Title: Cupriavidus metallidurans Rmet_4870 – Glutamate carboxypeptidase, metallopeptidase

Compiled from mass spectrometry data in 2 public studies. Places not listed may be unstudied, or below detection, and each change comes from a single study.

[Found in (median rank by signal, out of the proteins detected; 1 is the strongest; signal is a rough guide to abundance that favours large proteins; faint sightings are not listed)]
cultured cells	#420 of 1900 (2 studies, 220 to 630)

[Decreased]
copper (5 days) vs untreated, in Cupriavidus metallidurans CH34 cells in mineral water: 5.1x (n=3)
copper ions (2 days) vs untreated, in Cupriavidus metallidurans CH34 cells in mineral water: 3x (n=3)
copper ions (3 days) vs untreated, in Cupriavidus metallidurans CH34 cells in mineral water: 4.3x (n=3)
copper ions (4 days) vs untreated, in Cupriavidus metallidurans CH34 cells in mineral water: 4.4x (n=3)